heterogeneous nuclear ribonucleoprotein M isoform X1 (XP_005654810.2) in Sus scrofa

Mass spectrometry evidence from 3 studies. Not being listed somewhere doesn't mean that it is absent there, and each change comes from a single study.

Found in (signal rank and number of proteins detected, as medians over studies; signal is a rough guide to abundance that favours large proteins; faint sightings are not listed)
* heart  rank 260 of 1700 (1 study)
* muscle satellite cells  rank 490 of 2700 (1 study)
* skeletal muscle (thigh)  rank 400 of 1700 (1 study)
* skeletal muscle (upper arm)  rank 400 of 1600 (1 study)
* skeletal muscle  rank 480 of 1800 (2 studies, 330 to 640)

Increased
* DMD exon 52 deletion vs wild type, younger than 1 week, in skeletal muscle of domestic pigs: 1.6x (n=4)